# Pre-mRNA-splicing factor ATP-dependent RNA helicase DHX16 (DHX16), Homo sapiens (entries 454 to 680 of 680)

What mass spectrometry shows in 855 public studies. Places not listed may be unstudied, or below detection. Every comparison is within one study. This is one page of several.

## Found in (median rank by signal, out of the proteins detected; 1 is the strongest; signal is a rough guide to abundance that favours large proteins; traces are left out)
• memory T cells | no. 3000 of 5500 (1 study)
• trophoblast stem cells | no. 2900 of 5200 (2 studies, 2500 to 3300)
• cardiac organoids | no. 2900 of 5200 (2 studies, 2500 to 3300)
• mammary epithelial and breast cancer cell lines | no. 2600 of 4300 (1 study)
• BE(2)-C cells | no. 3500 of 7400 (1 study)
• HBEC3-KT cells | no. 2700 of 4600 (1 study)
• limbal epithelial stem cells | no. 2600 of 4100 (1 study)
• osteoblasts | no. 3400 of 7100 (1 study)
• leukemic stem/progenitor cells | no. 3600 of 7800 (1 study)
• astrocytes | no. 3000 of 5600 (1 study)
• HUVEC | no. 3500 of 7500 (4 studies, 2500 to 4000)
• colon mucosa | no. 2900 of 4900 (1 study)
• RH36 cells | no. 2700 of 4300 (1 study)
• CD34+ bone marrow cells | no. 2600 of 4100 (1 study)
• SK-HEP-1 cells | no. 2500 of 3600 (1 study)
• H441 cells | no. 3600 of 7700 (2 studies, 3400 to 3800)
• macrophages | no. 2600 of 3900 (1 study)
• naive T cells | no. 3000 of 5400 (1 study)
• jejunal enterocytes | no. 3200 of 6200 (1 study)
• astrocytes (Homo sapiens with Severe acute respiratory syndrome coronavirus 2) | no. 3100 of 5600 (1 study)
• HEK293T cells (Homo sapiens with Severe acute respiratory syndrome coronavirus 2) | no. 3000 of 5200 (1 study)
• HK-2 cells | no. 2800 of 4600 (2 studies, 2500 to 3200)
• RCC4 cells | no. 3300 of 6300 (1 study)
• jejunal enteroids | no. 3500 of 6700 (1 study)
• cancer-associated fibroblasts | no. 3500 of 6700 (2 studies, 2500 to 4400)
• monocyte-derived macrophages | no. 3200 of 5800 (3 studies, 2900 to 4600)
• proximal tubular epithelial cells | no. 3400 of 6400 (1 study)
• liver | no. 3100 of 5300 (5 studies, 610 to 4000)
• monocytes | no. 2700 of 3900 (1 study)
• AMO-1 cells | no. 3100 of 5300 (1 study)
• coronary artery endothelial cells | no. 3000 of 4800 (1 study)
• CD4+ CAR-T cells | no. 3100 of 5100 (1 study)
• diffuse intrinsic pontine glioma cells | no. 2800 of 4100 (1 study)
• iPSC-derived cardiomyocyte differentiation culture | no. 2900 of 4400 (1 study)
• KMS-34 cells | no. 3000 of 4700 (1 study)
• EGI-1 cells | no. 3300 of 5800 (1 study)
• retinal pigment epithelium | no. 3700 of 7100 (1 study)
• CD4+CCR6+ T cells | no. 3100 of 5000 (1 study)
• exocrine pancreas | no. 3600 of 6700 (1 study)
• OKF6/TERT1 cells | no. 2800 of 4100 (1 study)
• hepatocytes | no. 3200 of 5200 (2 studies, 3100 to 3300)
• kidney | no. 3200 of 5200 (2 studies, 2600 to 3800)
• pancreatic islets | no. 3400 of 5800 (2 studies, 3200 to 3600)
• dental pulp stem cells | no. 2900 of 4400 (1 study)
• pelvis | no. 3300 of 5400 (1 study)
• brain endothelial cells | no. 4100 of 8500 (1 study)
• intestinal organoid monolayers (Homo sapiens with microbial community) | no. 3600 of 6300 (1 study)
• transplanted colon organoids | no. 3700 of 6700 (1 study)
• endothelial colony forming cells | no. 4200 of 8300 (1 study)
• intestinal epithelial cell monolayers | no. 3400 of 5500 (1 study)
• differentiated neural progenitor cells | no. 3500 of 5900 (1 study)
• aortic endothelial cells | no. 4300 of 8600 (1 study)
• articular chondrocytes | no. 3900 of 7200 (1 study)
• IMR-90 cells | no. 4000 of 7500 (1 study)
• dermal fibroblasts | no. 3600 of 5900 (5 studies, 2900 to 4100)
• skin | no. 3200 of 4700 (1 study)
• iPSC-derived astrocytes | no. 3900 of 6900 (2 studies, 3300 to 4600)
• cerebral organoids | no. 3900 of 6800 (5 studies, 2700 to 4300)
• metastatic pancreatic ductal adenocarcinoma tumor | no. 4000 of 7000 (1 study)
• kidney endothelial cells | no. 4500 of 8500 (1 study)
• jejunal mucosa | no. 3900 of 6400 (1 study)
• pleura | no. 3600 of 5500 (1 study)
• brain | no. 3900 of 6300 (1 study)
• ovarian tumor | no. 4200 of 7300 (3 studies, 2800 to 4900)
• cardiac endothelial cells | no. 4500 of 8400 (1 study)
• aortic smooth muscle cells | no. 3600 of 5300 (1 study)
• lung endothelial cells | no. 4500 of 8500 (1 study)
• NCI-H292 cells | no. 3900 of 6000 (1 study)
• liver endothelial cells | no. 4600 of 8400 (1 study)
• prostate cancer organoids | no. 4300 of 7100 (1 study)
• induced hepatocytes | no. 3900 of 5900 (1 study)
• blood outgrowth endothelial cells | no. 4700 of 8300 (1 study)
• kidney cortex | no. 4100 of 6200 (1 study)
• PEO1 cells | no. 4200 of 6300 (1 study)
• kidney tubulointerstitium | no. 4300 of 6800 (1 study)
• synovial fibroblasts | no. 4100 of 6000 (1 study)
• colon goblet cells | no. 4400 of 6800 (1 study)
• microglia | no. 4600 of 7200 (1 study)
• head and neck squamous cell carcinoma tumor | no. 5800 of 9200 (1 study)
• prefrontal cortex | no. 5900 of 8500 (1 study)

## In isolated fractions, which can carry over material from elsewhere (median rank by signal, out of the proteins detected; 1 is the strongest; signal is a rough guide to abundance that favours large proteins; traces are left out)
• HEK293 cells, chromatin | no. 510 of 4500 (1 study)
• Huh7 cells, nucleus | no. 500 of 4200 (1 study)
• K562 cells, NP-40-soluble fraction | no. 660 of 5400 (1 study)
• Jurkat cells, extracellular vesicles | no. 400 of 1600 (1 study)
• fibroblasts, nucleus (Homo sapiens with Murine respirovirus) | no. 840 of 6600 (1 study)
• fibroblasts, nucleus | no. 900 of 6600 (1 study)
• U2OS cells, chromatin | no. 680 of 3600 (2 studies, 570 to 800)
• Huh7 cells, cytoplasm | no. 890 of 5700 (1 study)
• HEK293F cells, nucleus | no. 900 of 5100 (1 study)
• H1299 cells, nuclear inclusions | no. 730 of 3300 (1 study)
• HEK293T cells, REEP5-positive ER membrane vesicles | no. 910 of 3700 (1 study)
• U2OS cells, nucleus | no. 900 of 3100 (1 study)
• SU-DHL-5 cells, chromatin | no. 1000 of 3400 (1 study)
• BEAS-2B cells, nucleus | no. 1000 of 3600 (1 study)
• MDA-MB-231 cells, nucleus | no. 1200 of 4600 (1 study)
• naive pluripotent stem cells, chromatin | no. 1600 of 5600 (1 study)
• HEK293T cells, microsomes | no. 1800 of 6400 (1 study)

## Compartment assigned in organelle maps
• nucleus | U2OS cells, NCI-H1568 cells, NCI-H1975 cells, NCI-H2009 cells, NCI-H727 cells, Flp-In 293 cells, SGBS preadipocytes, iNeurons, CFBE41o- cells

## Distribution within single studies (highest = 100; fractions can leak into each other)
• MDA-MB-468 cells 100, MDA-MB-231 cells 80, HCC1599 cells 74, BT-549 cells 69, down to SUM185PE cells 55
• UT-7 cells 100, ML-2 cells 87, MM6 cells 84, PL-21 cells 80, down to Kasumi-1 cells 49
• HCT116 cells 100, HEK293T cells 97, U2OS cells 72, RPE1 cells 57
• A431 cells 100, Jurkat cells 84, K562 cells 61, NCI-H2030 cells 59, down to BLM cells 39
• PANC-1 cells 100, SW1990 cells 92, MIA PaCa-2 cells 90, Panc 10.05 cells 85, down to AsPC-1 cells 57
• HEK293 cells 100, K562 cells 83, Jurkat cells 76, RKO cells 71, down to LNCaP cells 26
• NCI-H23 cells culture medium 100, NCI-H1437 cells culture medium 45, NCI-H1975 cells culture medium 40
• GIN31 cells 100, GIN8 cells 95, GIN28 cells 89, astrocytes 38
• K562 cells 100, NOMO-1 cells 84, MOLM-16 cells 31
• fractions of HEK293T cells: REEP5-positive ER membrane vesicles 100, whole 61, microsomes 56

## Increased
• EBV infection (2 days) vs uninfected, in primary B cells isolated from human peripheral blood and cultured: 1.3× (n=3)
• EBV infection (4 days) vs uninfected, in primary B cells isolated from human peripheral blood and cultured: 1.4× (n=3)
• triple-negative breast tumor vs matched adjacent non-tumor tissue, in surgically resected breast tissue from patients with triple-negative breast cancer: 1.6× (n=9)
• BT-549 triple-negative breast cancer cells vs non-tumorigenic MCF-10A cells, in human BT-549 breast cancer cells vs human MCF-10A breast epithelial cells: 1.8× (n=9)
• day 4 of differentiation vs day 0 iPSCs, in human Ff-I01 iPSCs differentiated into hepatocyte-like cells in 2D culture: 1.5× (n=2)
• day 7 of differentiation vs day 0 iPSCs, in human Ff-I01 iPSCs differentiated into hepatocyte-like cells in 2D culture: 1.6× (n=3)
• day 9 of differentiation vs day 0 iPSCs, in human Ff-I01 iPSCs differentiated into hepatocyte-like cells in 2D culture: 1.4× (n=3)
• hepatocellular carcinoma tumor vs adjacent non-tumor tissue, in liver tissue from patients with hepatocellular carcinoma: 2.7× (n=124)
• lymphocyte-rich hepatocellular carcinoma vs adjacent normal tissue, in formalin-fixed paraffin-embedded liver tissue from patients with hepatocellular carcinoma: 2.7× (n=13)
• large cell neuroendocrine carcinoma vs adenocarcinoma, in early-stage non-small cell lung cancer tumours: 1.3× (n=10)
• MDA-MB-231 triple-negative breast cancer cells vs non-tumorigenic MCF-10A cells, in human MDA-MB-231 breast cancer cells vs human MCF-10A breast epithelial cells: 4.4× (n=9)
• retinoic acid (7 days) vs vehicle, in human SH-SY5Y neuroblastoma cells: 1.5× (n=3)
• Semliki Forest virus infection vs mock, in human THP-1 cells: 1.7× (n=4)

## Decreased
• 6 Gy irradiation (48 h) vs untreated, in PBRM1 knockout cells, in human 1BR3-hTERT immortalized fibroblasts: 1.3× (n=2)
• RTCB knockout vs non-targeting control, both pre-treated with interferon alpha, in human A549 lung adenocarcinoma cells pre-treated with interferon alpha: 1.5× (n=4)
• cortical organoids (IDMA medium) vs undifferentiated iPSCs, in 10-week cortical organoids differentiated from human induced pluripotent stem cells vs human induced pluripotent stem cells (UCLiOO017-A-1 line): 6.7× (n=3)
• cortical organoids (BrainPhys medium) vs undifferentiated iPSCs, in 10-week cortical organoids differentiated from human induced pluripotent stem cells vs human induced pluripotent stem cells (UCLiOO017-A-1 line): 4.9× (n=3)
• gefitinib-resistant HCC827/GR vs parental HCC827, in human HCC827 lung adenocarcinoma cells: 1.6× (n=3)
• TSPAN3 overexpression vs CD63 overexpression, in extracellular vesicles from human HEK-293T cells: 1.5× (n=3)
• cysteine-free medium vs complete medium (24 h), in human HEK293T cells: 1.6× (n=4)
• narciclasine (24 h) vs DMSO, in human HMC3 microglial cells: 1.7× (n=3)
• Torin2 (24 h) vs DMSO, in human HMC3 microglial cells: 2.1× (n=3)
• PHLDA1 silencing vs control shRNA, in human IMR-32 neuroblastoma cells stably transduced with shRNA lentivirus: 1.6× (n=5)
• replicative senescent vs proliferative, in NP-40-insoluble fraction of human IMR90 lung fibroblasts: 1.5× (n=4)
• serum starvation (0.01% FBS, 1 day) vs complete medium, in proliferative early-passage human IMR90 lung fibroblasts: 1.7× (n=3)
• induced hepatocytes vs iPSCs, both control, in induced hepatocytes differentiated from human iPSCs in culture vs human induced pluripotent stem cells: 1.7× (n=5)
• day 8 vs day 0 of neuronal differentiation, in H9 human embryonic stem cells differentiating into induced neurons by NGN2 induction: 1.4× (n=2)
• day 10 vs day 0 of neuronal differentiation, in H9 human embryonic stem cells differentiating into induced neurons by NGN2 induction: 1.4× (n=2)
• day 12 vs day 0 of neuronal differentiation, in H9 human embryonic stem cells differentiating into induced neurons by NGN2 induction: 1.3× (n=2)
• 9 days of differentiation vs undifferentiated iPSCs, in human iPSC-derived NGN2-induced glial-free excitatory neurons (igNeurons) differentiated from iPSCs: 2.3× (n=3)
• day 40 neurons vs undifferentiated iPSCs, in human iPSC-derived NGN2-induced glial-free excitatory neurons (igNeurons) differentiated from iPSCs: 8.1× (n=3)
• day 14 of neuronal induction vs undifferentiated iPSCs, in human iPSC-derived cells carrying doxycycline-inducible NGN2, cultured feeder-free: 1.5× (n=3)
• day 10 of neuronal differentiation vs undifferentiated iPSCs, in human KOLF2.1J iPSCs differentiated into neurons in culture: 1.8× (n=5)
• day 14 of neuronal differentiation vs undifferentiated iPSCs, in human KOLF2.1J iPSCs differentiated into neurons in culture: 2.3× (n=5)
• day 21 of neuronal differentiation vs undifferentiated iPSCs, in human KOLF2.1J iPSCs differentiated into neurons in culture: 2.6× (n=5)
• day 28 of neuronal differentiation vs undifferentiated iPSCs, in human KOLF2.1J iPSCs differentiated into neurons in culture: 3.2× (n=5)
• day 17 of differentiation vs day 0 iPSCs, in human Ff-I01 iPSCs differentiated into hepatocyte-like cells in 2D culture: 1.5× (n=2)
• day 21 of differentiation vs day 0 iPSCs, in human Ff-I01 iPSCs differentiated into hepatocyte-like cells in 2D culture: 1.4× (n=3)
• heat shock (1 h recovery) vs mock shock, in NP-40-soluble proteins of human K562 cells: 1.3× (n=3)
• day 15 of differentiation vs day 0, wild type, in human LUHMES cells differentiated towards neurons in culture: 1.7× (n=3)
• FGF2 (24 h) vs control, in human MCF-7 breast cancer cells: 1.5× (n=3)
• palbociclib (7 days) vs DMSO, in serum-containing medium, in human MDA-MB-231 breast cancer cells: 2.1× (n=2)
• palbociclib (7 days) vs DMSO, serum-free medium for the last 24 h, in human MDA-MB-231 breast cancer cells: 2.1× (n=3)
• IGF1 supplementation vs none, day 5 of differentiation, in primary human myotubes differentiated in culture from skeletal muscle myoblasts in serum-free medium: 2.5× (n=4)
• IGF1 supplementation vs none, day 8 of differentiation, in primary human myotubes differentiated in culture from skeletal muscle myoblasts in serum-free medium: 2.5× (n=4)
• day 3 vs day 0 of neuronal induction, 2D culture, in human ReNcell neural stem cells differentiated into neurons: 1.4× (n=2)
• day 8 vs day 0 of neuronal induction, 2D culture, in human ReNcell neural stem cells differentiated into neurons: 1.9× (n=2)
• day 18 vs day 0 of neuronal induction, 2D culture, in human ReNcell neural stem cells differentiated into neurons: 2× (n=2)
• day 3 vs day 0 of neuronal induction, 3D culture, in human ReNcell neural stem cells differentiated into neurons: 1.4× (n=2)
• differentiation for 10 days vs undifferentiated, wild type, in human SH-SY5Y neuroblastoma cells: 1.8× (n=3)
• H2O2 (60 min) vs untreated, in chromatin fraction of human U2OS cells: 1.5× (n=4)
• aging vs control, in human WI-38 fibroblast cells: 1.9×

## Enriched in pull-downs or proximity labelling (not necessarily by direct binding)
• ARNTL pull-down vs IgG, enzalutamide-resistant 42D cells, in RIME pull-downs from human 42D enzalutamide-resistant prostate cancer cells: 3.7× (n=4)
• BRD9-TurboID vs mCherry-TurboID control, in streptavidin pull-downs of biotinylated proteins from human A549 cells expressing BRD9-TurboID vs streptavidin pull-downs of biotinylated proteins from human A549 cells expressing mCherry-TurboID: 6.3× (n=3)
• TCL1A antibody pull-down vs IgG isotype control, in immunoprecipitates from human chronic lymphocytic leukemia cells vs immunoprecipitates from human B-cell lysates: quantified only in CLL TCL1A IP (n=3)
• DHX15 pull-down vs control IgG, in immunoprecipitates from cultured human cells carrying a control Renilla sgRNA: quantified only in DHX15 IP (n=3)
• BirA*-ARGLU1 pull-down vs BirA* alone, both vehicle-treated, in BioID streptavidin pull-downs of BirA*-ARGLU1 from human Flp-In T-REx 293 cells vs streptavidin pull-downs of BirA* control from human Flp-In T-REx 293 cells: 81× (n=2)
• BirA*-METTL3 (N-terminal) pull-down vs BirA* alone, in streptavidin BioID pull-downs from human HEK293 T-REx Flp-In cells: 2.5× (n=4)
• ZC3H4-TurboID pull-down vs wild-type control pull-down, in streptavidin pull-downs from human HCT116 cells: 3.9× (n=5)
• full-length RNPS1-TurboID vs NLS-TurboID control, in streptavidin pull-downs of biotinylated proteins from human HEK293 Flp-In T-REx cells expressing FLAG-TurboID constructs: 11× (n=4)
• RNPS1 C-terminal deletion-TurboID vs NLS-TurboID control, in streptavidin pull-downs of biotinylated proteins from human HEK293 Flp-In T-REx cells expressing FLAG-TurboID constructs: 4.3× (n=4)
• full-length RNPS1-UltraID vs NLS-UltraID control, in streptavidin pull-downs of biotinylated proteins from human HEK293 Flp-In T-REx cells expressing Myc-UltraID constructs: quantified only in RNPS1 full-length (n=4)
• tLT330-BirA*Flag pull-down vs BirA*Flag alone, in streptavidin pull-downs from human HEK293 cells: 3.5× (n=3)
• ZBTB7A-GFP pull-down vs GFP alone, in anti-GFP chromatin pull-downs from human HEK293T cells with doxycycline-induced GFP-tagged protein: quantified only in ZBTB7A-GFP (n=2)
• PSMA4-BirA* pull-down vs BirA* alone, in streptavidin pull-downs from human HEK293T (Flp-In T-REx 293) cells with tetracycline-induced expression of the biotin ligase BirA*, grown with biotin: 2.7× (n=4)
• APEX2-lamin A fusion vs free APEX2, in streptavidin pull-downs of biotinylated proteins from live human HEK293T cells expressing APEX2 constructs: 2.4× (n=4)
• anti-DCAF1 pull-down vs IgG pull-down, VPR08 (150)-treated cells, in immunoprecipitates from human JJN3 myeloma cells: 2.2× (n=3)
• StcE E447D pull-down vs unenriched lysate, in StcE E447D mucin pull-downs from human K562 leukemia cell lysate vs human K562 leukemia cell lysate: 11× (n=3)
• TRIM24 pull-down vs IgG, in RIME pull-downs from human MCF-7 cells: 3.1× (n=4)
• SRSF7-GFP pull-down vs GFP alone, both with DMSO-free untreated cells, in anti-GFP pull-downs from human MDA-MB-231 cells expressing SRSF7-GFP vs anti-GFP pull-downs from human MDA-MB-231 cells expressing GFP: quantified only in SRSF7-GFP DMSO (n=4)
• EVI1 IP vs IgG IP, in 4x PLASS control cells, in anti-EVI1 immunoprecipitates from nuclear lysates of human MUTZ3 cells vs IgG control immunoprecipitates from nuclear lysates of human MUTZ3 cells: quantified only in EVI1 IP PLASS (n=3)
• TurboID-PML wild type vs TurboID alone, in streptavidin pull-downs from human U2OS cell lines stably expressing TurboID constructs: quantified only in PML WT (n=3)
• TurboID-TAp53β pull-down vs TurboID alone, in streptavidin pull-downs from human U2OS Flp-In T-REx cells expressing TurboID fusions, induced with tetracycline for 24 h: 4.5× (n=3)
• TurboID-Δ133p53α pull-down vs TurboID alone, in streptavidin pull-downs from human U2OS Flp-In T-REx cells expressing TurboID fusions, induced with tetracycline for 24 h: 2.9× (n=3)
• TurboID-Δ133p53β pull-down vs TurboID alone, in streptavidin pull-downs from human U2OS Flp-In T-REx cells expressing TurboID fusions, induced with tetracycline for 24 h: 2.5× (n=3)
• TurboID-Δ40p53α pull-down vs TurboID alone, in streptavidin pull-downs from human U2OS Flp-In T-REx cells expressing TurboID fusions, induced with tetracycline for 24 h: 5.5× (n=3)

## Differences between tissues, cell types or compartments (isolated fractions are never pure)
• nucleus vs cytosol, resting cells, in Homo sapiens CD4+ T cells: 2.9× higher (n=3)
• nucleus vs cytoplasm in mock-infected cells, in Homo sapiens cultured cells: 8.1× higher (n=4)
• fibroblasts vs iPSCs, in Homo sapiens: 1.3× lower (n=3)
• nuclear vs cytoplasmic fraction, mock-infected, in Homo sapiens foreskin fibroblasts: 2.6× higher (n=3)
• nuclear fraction vs cytoplasmic fraction, in Homo sapiens HEK293F cells: 3.5× higher (n=4)
• HUVECs vs iPSCs, in Homo sapiens: 1.7× lower (n=3)
• neurites vs somata, wild-type ZNF804A, in Homo sapiens iPSC-derived cortical neurons: 1.8× lower (n=5)
• 30,000 g pellet vs 10,000 g pellet, in extracellular vesicles from conditioned medium of human Jurkat cells: 2× lower (n=3)
• 100,000 g pellet vs 10,000 g pellet, in extracellular vesicles from conditioned medium of human Jurkat cells: 2.1× lower (n=3)
• KURAMOCHI vs CAOV3 cells, in Homo sapiens: 1.9× lower (n=6)
• liver sinusoidal endothelial cells vs hepatocytes, in Homo sapiens: 2.3× higher (n=3)
• MCF-7 vs HEK293 cells, in Homo sapiens: 1.9× lower (n=3)
• MoVes vs small EVs, in extracellular vesicles from human MDA-MB-231 breast cancer cells: 5.3× lower (n=3)
• nucleus vs whole cell input, in human neural stem cells: 1.5× higher (n=4)
• nucleus vs cytosol, in human neural stem cells: 1.5× higher (n=4)

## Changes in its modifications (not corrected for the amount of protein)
• S103 phosphorylation (O60231): 500 nM HSND80 (4 h) vs DMSO, in human MDA-MB-231 breast cancer cells: 1.8× lower (n=4)
• S103 phosphorylation (O60231): cisplatin for 24 h vs untreated, V5 control cells, in human OVCAR5 ovarian cancer cells: 2.1× higher (n=4)
• S103 phosphorylation (O60231): cisplatin for 24 h vs untreated, V5-CT45 cells, in human OVCAR5 ovarian cancer cells: 2.3× higher (n=4)
• S103 phosphorylation (O60231): USP7 inhibitor (4 h) vs untreated, in human retinal pigment epithelial cells: 1.3× lower (n=2)
• S103 phosphorylation (O60231): okadaic acid vs untreated, in human retinal pigment epithelial cells: 1.5× lower (n=3)
• S103 phosphorylation (O60231): LB-100 (4 µM, 12 h) vs untreated, in human SW-480 colorectal adenocarcinoma cells: 1.7× lower (n=4)
• S103 phosphorylation (O60231): MRTX1257 (72 h) vs DMSO, in human SW837 colorectal cancer cells: 2× higher (n=4)
• S103 and/or S106 phosphorylation (O60231): calcium ionophore-derived EVs (30 min) vs PBS, in human HMEC-1 microvascular endothelial cells: 1.5× higher (n=3)
• S106 phosphorylation (O60231): doxycycline-induced KRAS G12D vs vehicle, in human iPSC-derived alveolar epithelial type 2 cells carrying doxycycline-inducible KRAS G12D: 1.3× lower (n=4)
• S106 phosphorylation (O60231): cisplatin for 24 h vs untreated, V5 control cells, in human OVCAR5 ovarian cancer cells: 2.1× higher (n=4)
• S106 phosphorylation (O60231): cisplatin for 24 h vs untreated, V5-CT45 cells, in human OVCAR5 ovarian cancer cells: 2.5× higher (n=4)
• S106 phosphorylation (O60231): USP7 inhibitor (4 h) vs untreated, in human retinal pigment epithelial cells: 1.3× lower (n=2)
• S106 phosphorylation (O60231): okadaic acid vs untreated, in human retinal pigment epithelial cells: 1.5× lower (n=3)
• S106 phosphorylation (O60231): kinase-dead DYRK1A(K188R)-SFB vs wild-type DYRK1A-SFB overexpression, in human RPE-1 retinal pigment epithelial cells: 1.3× lower (n=4)
• S106 phosphorylation (O60231): LB-100 (4 µM, 12 h) vs untreated, in human SW-480 colorectal adenocarcinoma cells: 1.5× lower (n=4)
• S106 phosphorylation (O60231): MRTX1257 (72 h) vs DMSO, in human SW837 colorectal cancer cells: 1.7× higher (n=4)
• S107 phosphorylation (O60231): MRTX1257 (72 h) vs DMSO, in human SW837 colorectal cancer cells: 1.7× higher (n=4)
• S116 phosphorylation (O60231): USP7 inhibitor (4 h) vs untreated, in human retinal pigment epithelial cells: 1.5× higher (n=2)
• S116 phosphorylation (O60231): okadaic acid vs untreated, in human retinal pigment epithelial cells: 1.7× higher (n=3)
• S160 phosphorylation (O60231): vvDD-IL2 vaccinia virus infection vs mock, in human PANC-1 pancreatic carcinoma cells: 1.3× lower (n=4)
• S160 phosphorylation (O60231): okadaic acid vs untreated, in human retinal pigment epithelial cells: 1.3× lower (n=3)
• S160 phosphorylation (O60231): 2 µM rosiglitazone vs solvent control, in differentiated human SGBS adipocytes at day 12: 3.3× higher (n=4)
• S160 phosphorylation (O60231): differentiated adipocytes (solvent) vs preadipocytes, in differentiated human SGBS adipocytes at day 12 vs human SGBS preadipocytes: 4.5× lower (n=4)
• S338 and/or S348 phosphorylation (O60231): hypoxia and glucose deprivation vs normoxia and glucose-replete, in human 5637 bladder cancer cells: quantified only in 5637 normoxia (n=3)
• S348 phosphorylation (O60231): MRTX1257 (24 h) vs DMSO, in human MIA PaCa-2 pancreatic cancer cells: 1.9× higher (n=4)
• S96 phosphorylation (O60231): vvDD-IL2 vaccinia virus infection vs mock, in human PANC-1 pancreatic carcinoma cells: 1.5× higher (n=4)
• T110 phosphorylation (O60231): USP7 inhibitor (4 h) vs untreated, in human retinal pigment epithelial cells: 1.4× lower (n=2)
• T110 phosphorylation (O60231): okadaic acid vs untreated, in human retinal pigment epithelial cells: 1.5× lower (n=3)